**Mytilus galloprovincialis MGAL_10B079550 (Large ribosomal subunit protein eL30)**

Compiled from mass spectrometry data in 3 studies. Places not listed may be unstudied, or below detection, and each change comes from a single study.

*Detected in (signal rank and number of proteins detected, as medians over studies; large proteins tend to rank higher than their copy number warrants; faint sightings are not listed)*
  oocytes — #290 of 2700 (1 study)
  gill — #920 of 3600 (1 study)
  hemocytes — #510 of 1100 (1 study)